Title: Macaca fascicularis Phosphodiesterase 12 (PDE12)

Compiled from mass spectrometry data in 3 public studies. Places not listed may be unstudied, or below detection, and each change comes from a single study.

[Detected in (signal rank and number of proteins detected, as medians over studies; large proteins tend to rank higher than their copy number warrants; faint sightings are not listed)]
  cerebral cortex; no. 2100 of 5300 (1 study)
  spinal cord; no. 2500 of 5200 (1 study)
  liver; no. 2800 of 4300 (1 study)

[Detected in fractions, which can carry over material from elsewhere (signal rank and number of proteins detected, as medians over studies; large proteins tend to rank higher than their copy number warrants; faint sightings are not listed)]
  cerebral cortex, synaptosomes; no. 2200 of 7900 (1 study)